== Probable sucrose-phosphatase 3 (SPP3), Oryza sativa ==

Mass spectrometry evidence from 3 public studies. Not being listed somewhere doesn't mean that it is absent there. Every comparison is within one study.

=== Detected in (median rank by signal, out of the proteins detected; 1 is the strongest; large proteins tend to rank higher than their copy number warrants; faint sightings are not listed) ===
leaf (Oryza sativa with Magnaporthe oryzae)  rank 1000 of 2300 (1 study)
leaf  rank 2000 of 7500 (3 studies, 1900 to 3800)
seed  rank 3300 of 6000 (1 study)

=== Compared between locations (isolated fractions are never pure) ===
seed vs leaf [Oryza sativa]: 2.3× lower (n=3)